N-acetyl-alpha-D-glucosaminyl L-malate synthase BshA (SAOUHSC_01475) in Staphylococcus aureus

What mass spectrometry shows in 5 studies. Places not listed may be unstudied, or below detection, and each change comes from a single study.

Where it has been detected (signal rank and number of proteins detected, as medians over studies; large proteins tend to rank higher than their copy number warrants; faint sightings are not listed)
- cultured cells: #850 of 1500 (5 studies, 560 to 1100)

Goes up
- Staphylococcus aureus NCTC 8325 cultures in exponential growth phase; 3.13 µM I16 vs DMSO, exponential phase: 1.5x (n=3)

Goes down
- ciprofloxacin-resistant Staphylococcus aureus (strain NCTC 8325 background); A549 cell infection environment vs TSB medium: 1.6x (n=3)